Title: Homo sapiens CORO2B, Coronin-2B [Q9UQ03]

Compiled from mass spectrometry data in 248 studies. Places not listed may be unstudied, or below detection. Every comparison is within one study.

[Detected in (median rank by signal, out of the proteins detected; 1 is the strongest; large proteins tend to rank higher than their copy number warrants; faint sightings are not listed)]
- sensorimotor cortex: no. 170 of 3200 (1 study)
- middle temporal gyrus: no. 180 of 3200 (1 study)
- CA1 region of hippocampus: no. 380 of 5300 (1 study)
- entorhinal cortex: no. 440 of 4800 (1 study)
- perirhinal cortex: no. 490 of 4900 (1 study)
- cerebellum: no. 520 of 3700 (5 studies, 420 to 1500)
- iPSC-derived neurons: no. 770 of 6900 (5 studies, 580 to 3300)
- cerebral cortex: no. 690 of 5500 (5 studies, 590 to 710)
- Purkinje cells: no. 550 of 3400 (1 study)
- temporal cortex: no. 690 of 4800 (2 studies, 650 to 720)
- iPSC-derived astrocytes (Homo sapiens with JC polyomavirus): no. 960 of 7600 (1 study)
- hippocampal graft (Homo sapiens with Mus musculus): no. 1000 of 7600 (1 study)
- premotor cortex: no. 740 of 3700 (1 study)
- medulloblastoma tumor: no. 1100 of 8300 (1 study)
- double-positive cells: no. 950 of 5800 (1 study)
- neurons: no. 950 of 5800 (1 study)
- glomeruli: no. 800 of 3800 (2 studies, 640 to 950)
- olfactory bulb: no. 720 of 3000 (2 studies, 650 to 790)
- midbrain organoids: no. 1000 of 6300 (1 study)
- LGG275 astrocytoma cells: no. 960 of 5300 (1 study)
- glomerulus: no. 580 of 1800 (4 studies, 310 to 1100)
- white matter: no. 770 of 3100 (4 studies, 720 to 960)
- motor cortex: no. 770 of 3000 (1 study)
- retina: no. 900 of 4100 (2 studies, 600 to 1200)
- medulloblastoma: no. 1300 of 7700 (2 studies, 1100 to 1500)
- differentiated neural progenitor cells: no. 1100 of 5900 (1 study)
- TIG-3 cells: no. 1200 of 6700 (1 study)
- iPSC-derived astrocytes: no. 1300 of 6800 (4 studies, 1000 to 2700)
- hippocampus: no. 1000 of 4100 (4 studies, 450 to 1200)
- frontal cortex: no. 950 of 3500 (6 studies, 650 to 1600)
- lens: no. 530 of 980 (1 study)
- dentate gyrus: no. 1200 of 4900 (1 study)
- amygdala: no. 720 of 1700 (1 study)
- iPSC-derived neural cells: no. 1600 of 8300 (1 study)
- cortical organoids: no. 1200 of 4900 (4 studies, 940 to 3300)
- astrocytes: no. 1200 of 4800 (2 studies, 1000 to 1500)
- astrocytes (Homo sapiens with Human immunodeficiency virus 1 with Severe acute respiratory syndrome coronavirus 2): no. 1400 of 5600 (1 study)
- astrocytes (Homo sapiens with Severe acute respiratory syndrome coronavirus 2): no. 1400 of 5600 (1 study)
- brainstem: no. 1200 of 4000 (1 study)
- brain: no. 1300 of 4500 (4 studies, 640 to 1700)
- glioblastoma cells: no. 1600 of 6800 (4 studies, 940 to 4100)
- anterior lens capsule: no. 1500 of 5500 (1 study)
- IMR-90 cells: no. 1800 of 7500 (1 study)
- occipital cortex: no. 1300 of 3800 (1 study)
- high-grade glioma: no. 1200 of 3500 (2 studies)
- prefrontal cortex: no. 850 of 1600 (3 studies, 680 to 940)
- temporal lobe: no. 1300 of 3800 (1 study)
- GSC456 glioblastoma stem cells: no. 1800 of 7000 (1 study)
- substantia nigra: no. 1600 of 5000 (2 studies, 1100 to 2100)
- U-87 MG cells: no. 1600 of 5400 (2 studies, 1100 to 2200)
- cerebral organoids: no. 1800 of 6500 (6 studies, 1300 to 2600)
- parietal cortex: no. 1400 of 3700 (1 study)
- iPSC-derived dopaminergic neurons: no. 2100 of 8800 (1 study)
- induced neurons: no. 1700 of 5900 (5 studies, 1200 to 3500)
- bone marrow mesenchymal stromal cells: no. 1600 of 4800 (2 studies, 1400 to 1800)
- frontal lobe: no. 1300 of 3000 (1 study)
- mesangial cells: no. 2000 of 6800 (1 study)
- neuroepithelial stem cells: no. 1400 of 3200 (1 study)
- iPSC-derived retinal pigment epithelium: no. 2100 of 7600 (1 study)
- synovial membrane: no. 2000 of 7000 (1 study)
- Hs 578T cells: no. 1900 of 5800 (1 study)
- ARPE-19 cells: no. 2200 of 8300 (1 study)
- ReN-derived astrocytes: no. 1200 of 2300 (1 study)
- bone marrow mesenchymal stem cells: no. 1600 of 4000 (1 study)
- mesenchymal stem cells: no. 2100 of 6900 (2 studies, 1800 to 2400)
- retinal pigment epithelium: no. 2100 of 7100 (1 study)
- soleus muscle: no. 1900 of 5800 (1 study)
- meninges: no. 1400 of 2800 (2 studies, 1200 to 1600)
- patient-derived glioblastoma cells: no. 1700 of 4100 (1 study)
- HSMM-C3 cells: no. 1700 of 4100 (1 study)
- LM2 cells: no. 2300 of 7400 (1 study)
- telencephalic organoids: no. 2100 of 5900 (1 study)
- pancreatic islets: no. 2200 of 6900 (1 study)
- hTERT RPE-1 cells: no. 2400 of 7800 (2 studies, 2100 to 2800)
- iris: no. 1600 of 2800 (1 study)
- iPSC-derived neuronal cells: no. 2600 of 7600 (1 study)
- glioblastoma tumor: no. 1700 of 3100 (1 study)
- diffuse intrinsic pontine glioma cells: no. 1700 of 3300 (1 study)
- skin: no. 1900 of 3900 (2 studies, 760 to 3000)
- valve interstitial cells: no. 2800 of 7600 (1 study)
- synovial fibroblasts: no. 2500 of 6000 (1 study)
- kidney organoids: no. 2100 of 4200 (1 study)
- pluripotent stem cell-derived neurons: no. 2100 of 4100 (1 study)
- melanoma: no. 2800 of 7300 (1 study)
- HFFF-TERT fibroblasts (Homo sapiens with Human betaherpesvirus 5): no. 3000 of 7800 (1 study)
- dorsolateral prefrontal cortex: no. 1800 of 2800 (1 study)
- medulla oblongata: no. 1900 of 2900 (1 study)
- HUVEC: no. 3300 of 8500 (1 study)
- breast: no. 3100 of 7300 (1 study)
- iPSC-derived cortical neurons: no. 2700 of 5500 (2 studies, 1900 to 3400)
- differentiated neurons: no. 2000 of 3200 (1 study)
- pheochromocytoma cells: no. 2200 of 3600 (1 study)
- thoracic aorta: no. 3000 of 6800 (1 study)
- renal proximal tubular epithelial cells: no. 3100 of 7500 (1 study)
- LUHMES cells: no. 2500 of 4700 (2 studies, 2100 to 2900)
- iPSC-derived midbrain dopaminergic neurons: no. 3000 of 6800 (2 studies, 2700 to 3300)
- THP-1 macrophages (Homo sapiens with Vaccinia virus): no. 3100 of 7200 (1 study)
- renal proximal tubular epithelial cells (Homo sapiens with BK polyomavirus): no. 3200 of 7500 (1 study)
- coronary artery smooth muscle cells: no. 2400 of 4000 (1 study)
- iPSC-derived myoblasts: no. 2800 of 5700 (1 study)
- dermal fibroblasts: no. 2900 of 5900 (5 studies, 850 to 4300)
- skin fibroblasts: no. 3300 of 7300 (2 studies, 3000 to 3600)
- COR-L24 cells: no. 3600 of 8500 (1 study)
- lung endothelial cells: no. 3600 of 8500 (1 study)
- kidney: no. 2900 of 5400 (2 studies, 2700 to 3100)
- THP-1 macrophages: no. 3000 of 5900 (2 studies, 3000 to 3100)
- liver endothelial cells: no. 3700 of 8400 (1 study)
- fibroblasts: no. 3100 of 5700 (2 studies, 2600 to 3500)
- cardiac fibroblasts: no. 2600 of 3900 (1 study)
- DKFZ-BT40 cells: no. 3100 of 5600 (1 study)
- cardiac endothelial cells: no. 3800 of 8400 (1 study)
- neural progenitor cells: no. 3300 of 6500 (2 studies, 2300 to 4300)
- cultured adipocytes: no. 3200 of 6000 (1 study)
- kidney endothelial cells: no. 3900 of 8500 (1 study)
- HFFF2 cells: no. 3600 of 6700 (1 study)
- RKO cells: no. 3600 of 6500 (4 studies, 2500 to 4900)
- pancreatic tumor: no. 4100 of 8200 (2 studies, 3500 to 4700)
- iPSC-derived cardioids: no. 3100 of 4600 (1 study)
- HFFF2 cells (Homo sapiens with Human betaherpesvirus 5): no. 3800 of 6800 (1 study)
- brain organoids (Homo sapiens with Oropouche virus): no. 3400 of 5200 (1 study)
- lung: no. 4600 of 9800 (2 studies, 4100 to 5200)
- fibroblasts (Homo sapiens with Human betaherpesvirus 5): no. 4000 of 6900 (1 study)
- kidney tubular epithelial cells: no. 4700 of 9200 (1 study)
- pericytes: no. 4000 of 6500 (1 study)
- foreskin fibroblasts: no. 3800 of 6000 (2 studies, 1900 to 5700)
- D283 Med cells: no. 4800 of 9600 (1 study)
- neural stem cells: no. 4600 of 8400 (2 studies, 2400 to 6700)
- U2OS cells: no. 4100 of 6700 (3 studies, 2700 to 4500)
- brain endothelial cells: no. 4600 of 8500 (1 study)
- NCI-H660 cells: no. 4900 of 9500 (1 study)
- SW480 cells: no. 4700 of 8500 (1 study)
- THP-1 cells: no. 4300 of 7100 (1 study)
- SNU-C5 cells (Homo sapiens with Escherichia coli): no. 5000 of 9100 (1 study)
- A375 cells: no. 4700 of 8000 (3 studies, 2100 to 5200)
- exocrine pancreas: no. 4400 of 6700 (1 study)
- Ramos cells: no. 4300 of 6600 (3 studies, 3100 to 4800)
- SNU-C5 cells: no. 4800 of 8000 (1 study)
- kidney tubulointerstitium: no. 4600 of 6800 (1 study)
- blood outgrowth endothelial cells: no. 5200 of 8300 (1 study)
- MD55A3 cells: no. 5100 of 7700 (1 study)
- induced pluripotent stem cells: no. 5100 of 7800 (3 studies, 1400 to 5300)
- HT-1080 cells: no. 5400 of 8500 (2 studies, 5200 to 5600)
- 1321N1 cells: no. 6200 of 11000 (1 study)
- embryonic stem cells: no. 5800 of 9300 (2 studies, 5600 to 6000)
- iPSC-derived cardiomyocytes: no. 5600 of 8800 (2 studies, 3800 to 7400)
- aortic endothelial cells: no. 5600 of 8600 (1 study)
- PSN1 cells: no. 5800 of 8900 (1 study)
- MDA-MB-231 cells: no. 6000 of 9500 (2 studies, 5700 to 6300)
- HCT116 cells: no. 5900 of 9000 (1 study)
- A549 cells: no. 5600 of 8200 (1 study)
- embryoid bodies: no. 5900 of 9000 (1 study)
- ovarian tumor: no. 6000 of 8900 (1 study)
- HEK293 cells: no. 7500 of 11000 (1 study)

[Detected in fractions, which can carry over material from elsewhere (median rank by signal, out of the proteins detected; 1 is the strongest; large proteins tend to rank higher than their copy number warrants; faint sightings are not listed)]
- angular gyrus, sarkosyl-insoluble fraction: no. 320 of 7500 (1 study)
- substantia nigra pars compacta, neuromelanin granules: no. 180 of 1200 (1 study)
- IMR-90 cells, insoluble fraction: no. 510 of 7300 (1 study)
- brain white matter, myelin: no. 470 of 4600 (1 study)
- fetal cortex cerebroids, soluble ECM fraction: no. 420 of 2800 (1 study)
- frontal cortex, sarkosyl-insoluble fraction: no. 400 of 2100 (1 study)
- cerebral cortex, synaptoneurosomes: no. 650 of 5400 (1 study)
- spinal cord, synaptoneurosomes: no. 660 of 5500 (1 study)
- fetal cortex cerebroids, insoluble extracellular matrix fraction: no. 490 of 2500 (1 study)
- iPSC-derived cardiac fibroblast matrix, decellularized extracellular matrix: no. 760 of 5700 (1 study)
- angular gyrus, Sarkosyl-soluble fraction: no. 650 of 4000 (1 study)
- substantia nigra, neuromelanin granules: no. 440 of 1800 (1 study)
- middle frontal gyrus, membranes: no. 460 of 1700 (1 study)
- foreskin fibroblasts, nucleus: no. 920 of 4500 (1 study)
- retina, lysis buffer extract: no. 1000 of 4400 (1 study)
- engineered vascular tissue, ECM-enriched extract (guanidine): no. 1500 of 7800 (1 study)
- retinal pigment epithelium, mitochondria-enriched fraction: no. 1200 of 4100 (1 study)
- cerebral cortex, microvessels: no. 1500 of 6100 (1 study)

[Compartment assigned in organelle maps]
- nucleus (UniProt gives cytoplasm and cytoskeleton): U2OS cells
- ribosome: SGBS adipocytes

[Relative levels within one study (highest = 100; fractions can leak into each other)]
- thyroid cancer cells 100, central nervous system cancer cell lines 57, pleura cancer cell lines 32, skin cancer cell lines 27, down to stomach cancer cell lines 10
- HCC1187 cells 100, HCC1937 cells 60, BT-549 cells 58, HCC1569 cells 41, down to SK-BR-3 cells 36
- Kasumi-2 cells 100, SUP-B15 cells 93, COG-LL-319h cells 86, MHH-CALL-3 cells 63, down to A3 cells 6
- COR-L24 cells 100, SU.86.86 cells 6, TT cells 5
- adipocytes 100, white adipose tissue 58, stromal vascular fraction 38
- RPE1 cells 100, U2OS cells 35, HCT116 cells 8, HEK293T cells 4
- astrocytes membranes 100, GIN31 cells membranes 38, GIN28 cells membranes 29

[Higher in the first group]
- shRPL3 with RPL3L expression vs parental RPL3-expressing cells, both with doxycycline for 8 days [human AC16 cardiomyocyte cell line cells]: 1.9× (n=3)
- osteogenic induction for 14 days vs growth medium (day 0), mock control cells [human ASC/TERT1 adipose-derived mesenchymal stem cells carrying an empty vector]: 3.1× (n=3)
- osteogenic induction for 14 days vs growth medium (day 0), control shRNA cells [human ASC/TERT1 adipose-derived mesenchymal stem cells carrying a control shRNA vector]: 3.1× (n=3)
- day 43 vs day 0 of differentiation [human cerebral organoids derived from stem cells]: 1.4× (n=4)
- day 70 vs day 0 of differentiation [human cerebral organoids derived from stem cells]: 2× (n=4)
- day 120 vs day 0 of differentiation [human cerebral organoids derived from stem cells]: 2.4× (n=4)
- cortical organoids (IDMA medium) vs undifferentiated iPSCs [10-week cortical organoids differentiated from human induced pluripotent stem cells vs human induced pluripotent stem cells (UCLiOO017-A-1 line)]: quantified only in IDMA organoid (n=3)
- cortical organoids (BrainPhys medium) vs undifferentiated iPSCs [10-week cortical organoids differentiated from human induced pluripotent stem cells vs human induced pluripotent stem cells (UCLiOO017-A-1 line)]: quantified only in BrainPhys organoid (n=3)
- 60 days of differentiation vs undifferentiated stem cells [human neocortex-derived neuroepithelial stem cell cultures]: 1.7× (n=3)
- 90 days of differentiation vs undifferentiated stem cells [human neocortex-derived neuroepithelial stem cell cultures]: 2.2× (n=3)
- 120 days of differentiation vs undifferentiated stem cells [human neocortex-derived neuroepithelial stem cell cultures]: 1.6× (n=2)
- replicative senescence vs proliferative cells [human IMR90 lung fibroblasts]: 1.6× (n=4)
- Ngn2-induced neurons (18 days) vs hiPSCs [human hiPSC-derived Ngn2-induced neurons vs human hiPSCs]: 26× (n=2)
- day 1 vs day 0 of neuronal differentiation [H9 human embryonic stem cells differentiating into induced neurons by NGN2 induction]: 4.3× (n=2)
- day 2 vs day 0 of neuronal differentiation [H9 human embryonic stem cells differentiating into induced neurons by NGN2 induction]: 6.8× (n=2)
- day 4 vs day 0 of neuronal differentiation [H9 human embryonic stem cells differentiating into induced neurons by NGN2 induction]: 6.4× (n=2)
- day 6 vs day 0 of neuronal differentiation [H9 human embryonic stem cells differentiating into induced neurons by NGN2 induction]: 7.4× (n=2); this study has 3 more such comparisons
- 9 days of differentiation vs undifferentiated iPSCs [human iPSC-derived NGN2-induced glial-free excitatory neurons (igNeurons) differentiated from iPSCs]: quantified only in Day 9 (n=3)
- day 40 neurons vs undifferentiated iPSCs [human iPSC-derived NGN2-induced glial-free excitatory neurons (igNeurons) differentiated from iPSCs]: quantified only in Day 40 (n=3)
- day 7 of neuronal induction vs undifferentiated iPSCs [human iPSC-derived cells carrying doxycycline-inducible NGN2, cultured feeder-free]: 13× (n=3)
- day 14 of neuronal induction vs undifferentiated iPSCs [human iPSC-derived cells carrying doxycycline-inducible NGN2, cultured feeder-free]: 13× (n=3)
- day 60 vs day 5 of maturation, cTnC D65A mutant [human iPSC-derived cardiomyocytes]: 3.1× (n=3)
- day 3 of neuronal differentiation vs undifferentiated iPSCs [human KOLF2.1J iPSCs differentiated into neurons in culture]: 3.9× (n=5)
- day 7 of neuronal differentiation vs undifferentiated iPSCs [human KOLF2.1J iPSCs differentiated into neurons in culture]: 6.1× (n=5)
- day 10 of neuronal differentiation vs undifferentiated iPSCs [human KOLF2.1J iPSCs differentiated into neurons in culture]: 9.7× (n=5)
- day 14 of neuronal differentiation vs undifferentiated iPSCs [human KOLF2.1J iPSCs differentiated into neurons in culture]: 13× (n=5); this study has 2 more such comparisons
- day 5 vs day 0 of doxycycline-induced NGN3 differentiation [human NGN3-inducible iPSC-derived neurons (NGN3m line) differentiated in culture]: quantified only in Day 5 (n=3)
- day 5 vs day 3 of doxycycline-induced NGN3 differentiation [human NGN3-inducible iPSC-derived neurons (NGN3m line) differentiated in culture]: 1.6× (n=3)
- chronic BRAF-inhibitor resistant vs parental, both DMSO-treated [human K029A melanoma cells]: 7.3× (n=3)
- day 15 of differentiation vs day 0, wild type [human LUHMES cells differentiated towards neurons in culture]: 5.4× (n=3)
- doxycycline-induced expanded PABPN1 (Ala16) vs vehicle [soluble nuclear fraction of human MB135 myoblasts with inducible PABPN1 Ala16]: 2.4× (n=3)
- palbociclib (7 days) vs DMSO, in serum-containing medium [human MDA-MB-231 breast cancer cells]: 1.4× (n=2)
- palbociclib (7 days) vs DMSO, serum-free medium for the last 24 h [human MDA-MB-231 breast cancer cells]: 1.4× (n=3)
- EZH2 inhibitor vs DMSO [human OCI-Ly18 diffuse large B cell lymphoma cells]: 2.3× (n=4)
- DOT1L inhibitor plus EZH2 inhibitor vs DMSO [human OCI-Ly18 diffuse large B cell lymphoma cells]: 3.1× (n=4)
- DOT1L inhibitor plus EZH2 inhibitor vs DMSO [human OCI-Ly8 diffuse large B cell lymphoma cells]: quantified only in Combination (n=4)
- day 8 vs day 0 of neuronal induction, 2D culture [human ReNcell neural stem cells differentiated into neurons]: 2.1× (n=2)
- day 18 vs day 0 of neuronal induction, 2D culture [human ReNcell neural stem cells differentiated into neurons]: 2.4× (n=2)
- day 8 vs day 0 of neuronal induction, 3D culture [human ReNcell neural stem cells differentiated into neurons]: 1.6× (n=2)
- day 18 vs day 0 of neuronal induction, 3D culture [human ReNcell neural stem cells differentiated into neurons]: 2× (n=2)
- DOT1L inhibitor plus EZH2 inhibitor vs DMSO [human SU-DHL-6 diffuse large B cell lymphoma cells]: 1.7× (n=4)
- FB23-2 (8 µM, 24 h) vs DMSO [patient-derived SU-DIPGXIII diffuse midline glioma cells]: 1.8× (n=3)
- MZ1-resistant vs parental [human SUM159 breast cancer cells]: quantified only in MZ1-resistant (n=4)
- day 60 vs day 40 [intact dorsal forebrain-enriched telencephalic organoids grown from human H9 embryonic stem cells]: 2× (n=3)
- TA shRNA knockdown vs no knockdown, both with doxycycline for 9 days [human WaGa Merkel cell carcinoma cells]: 3× (n=3)
- TA shRNA knockdown vs wild type (10 days) [human WaGa Merkel cell carcinoma cells]: 3.3× (n=3)

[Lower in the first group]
- BRAF-inhibitor-resistant A375R vs parental A375, both DMSO-treated [BRAF-inhibitor-resistant human A375R melanoma cells selected with PLX4032 vs human A375 melanoma cells]: 2× (n=4)
- adrenocortical tumour vs normal adrenal tissue [adrenal gland tissue from children]: 2.6× (n=32)
- SARS-CoV-2 infection vs mock [primary human brain astrocytes cultured from healthy cortical tissue]: 1.4× (n=3)
- HIV-1 and SARS-CoV-2 co-infection vs mock [primary human brain astrocytes cultured from healthy cortical tissue]: 1.4× (n=3)
- EBV infection (2 days) vs uninfected [primary B cells isolated from human peripheral blood and cultured]: 2.1× (n=3)
- EBV infection (4 days) vs uninfected [primary B cells isolated from human peripheral blood and cultured]: 5.8× (n=3)
- EBV infection (7 days) vs uninfected [primary B cells isolated from human peripheral blood and cultured]: 8.9× (n=3)
- EBV infection (14 days) vs uninfected [primary B cells isolated from human peripheral blood and cultured]: 9.6× (n=3)
- EBV infection (28 days) vs uninfected [primary B cells isolated from human peripheral blood and cultured]: 13× (n=3)
- adipogenic differentiation (14 days) vs undifferentiated [human bone marrow-derived mesenchymal stromal cells expanded in culture]: 2.2× (n=5)
- c9+FTLD-TDP vs healthy control [brain tissue from human donors]: 1.8× (n=10)
- triple-negative breast tumor vs matched adjacent non-tumor tissue [surgically resected breast tissue from patients with triple-negative breast cancer]: 2.9× (n=9)
- rosiglitazone vs solvent control [adipocytes differentiated in culture from stromal vascular fraction cells of human subcutaneous adipose tissue]: 3.6× (n=7)
- DAP5 shRNA knockdown vs non-targeting shRNA [human H9 embryonic stem cells grown on Matrigel after passage on mouse feeder fibroblasts]: 1.8× (n=4)
- STIL vs FOXJ1-negative epithelium [laser-microdissected epithelial cells from human fallopian tube lesions and high-grade serous carcinoma]: 1.9× (n=8)
- invasive carcinoma vs FOXJ1-negative epithelium [laser-microdissected epithelial cells from human fallopian tube lesions and high-grade serous carcinoma]: 1.7× (n=6)
- 5 µM FRB56 vs untreated [patient-derived GNS166 glioma stem cells cultured as adherent neural stem cell cultures]: 1.6× (n=4)
- DMAG-17 (3 days) vs untreated [proliferative early-passage human IMR90 lung fibroblasts]: 1.7× (n=3)
- iPSC 201B7 vs parental dermal fibroblasts [human induced pluripotent stem cells 201B7 vs human dermal fibroblasts HDF1388 in culture]: quantified only in Fibroblasts (n=3)
- day 17 of differentiation vs day 0 [human induced pluripotent stem cells differentiated into keratinocytes in culture]: 1.9× (n=5)
- day 7 of differentiation vs day 0 iPSCs [human Ff-I01 iPSCs differentiated into hepatocyte-like cells in 2D culture]: 5.6× (n=3)
- day 9 of differentiation vs day 0 iPSCs [human Ff-I01 iPSCs differentiated into hepatocyte-like cells in 2D culture]: 6.8× (n=3)
- day 11 of differentiation vs day 0 iPSCs [human Ff-I01 iPSCs differentiated into hepatocyte-like cells in 2D culture]: 7.4× (n=3)
- day 13 of differentiation vs day 0 iPSCs [human Ff-I01 iPSCs differentiated into hepatocyte-like cells in 2D culture]: 2.9× (n=3)
- ALKAL2 with lorlatinib vs ALKAL2 alone, 24 h [human NB1 neuroblastoma cells]: 1.5× (n=2)
- IFN-γ (48 h) vs no IFN-γ, both with PTP4A1 siRNA [human NCI-H1944 lung adenocarcinoma cells]: 1.4× (n=3)
- fragile X syndrome vs control [neurons differentiated from human pluripotent stem cells]: 2× (n=4)
- rosiglitazone vs DMSO (8 days) [in vitro differentiated human SGBS adipocytes]: 1.7× (n=3)

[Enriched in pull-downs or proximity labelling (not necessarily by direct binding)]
- wild-type HA-N-MYC pull-down vs control pull-down [anti-HA pull-downs from human HEK293 cells]: 3.1× (n=2)
- P44L HA-N-MYC pull-down vs control pull-down [anti-HA pull-downs from human HEK293 cells]: 2.3× (n=2)
- anti-AAK1 IP from wild-type vs AAK1 knockout cells [anti-AAK1 immunoprecipitates from human hTERT RPE1 cells]: 4.7× (n=4)
- STAT1-TurboID vs TurboID-GFP, no IFN-α2 [streptavidin pull-downs of biotinylated proteins from human MRC-5/hTERT lung fibroblasts expressing TurboID fusions]: quantified only in STAT1 0 min (n=3)
- endocytosed biotinylated capture vs control capture, hypoxia [streptavidin pull-downs from patient-derived glioblastoma culture U3047MG]: 88× (n=3)

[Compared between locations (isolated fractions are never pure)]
- primary adipocytes vs stromal vascular fraction [Homo sapiens]: 2.4× higher (n=7)
- density fraction 4 (endo-lysosomal-enriched EVs) vs fraction 1 (plasma membrane-enriched EVs) [extracellular vesicles isolated by density gradient from postmortem brain tissue of individuals with Alzheimer's disease]: 3.1× higher (n=8)
- density fraction 8 vs fraction 1 [extracellular vesicles isolated by density gradient from postmortem brain tissue of individuals with Alzheimer's disease]: 4× higher (n=5)
- isolated cerebral vessels vs bulk cortical tissue [cortical brain tissue of healthy adult humans]: 2.8× lower (n=4)
- embryonic stem cells vs foreskin fibroblasts [Homo sapiens]: quantified only in Fibroblasts (n=3)
- FOXJ1-positive vs FOXJ1-negative epithelium [laser-microdissected epithelial cells from human fallopian tube lesions and high-grade serous carcinoma]: 2× higher (n=25)
- nuclear vs cytoplasmic fraction, mock-infected [Homo sapiens foreskin fibroblasts]: 8.8× higher (n=3)
- nucleus vs whole cell input [human neural stem cells]: 1.9× higher (n=4)
- nucleus vs cytosol [human neural stem cells]: 1.7× higher (n=4)
- hSYN1::dTomato+ neurons vs SOX2::EGFP+ progenitors at day 40 [Homo sapiens]: 2.6× higher (n=3)
- hSYN1::dTomato+ neurons vs SOX2::EGFP+ progenitors at day 60 [Homo sapiens]: 1.9× higher (n=3)
- hSYN1::dTomato+ neurons vs SOX2::EGFP+ progenitors at day 90 [Homo sapiens]: 1.8× higher (n=3)
- hSYN1::dTomato+ neurons vs SOX2::EGFP+ progenitors at day 120 [Homo sapiens]: 1.6× higher (n=3)
- islets vs exocrine tissue, non-pregnant [Homo sapiens]: 2.7× higher (n=6)
- RKO cells vs iPSCs [Homo sapiens]: 5.2× higher (n=3)
- whole adipose tissue vs stromal vascular fraction [Homo sapiens]: 1.5× higher (n=7)

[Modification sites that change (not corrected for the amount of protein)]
- S418 phosphorylation (Q9UQ03): 10% serum (10 min) vs untreated [human cardiac myocytes (HCM) in culture]: 4.5× higher (n=4)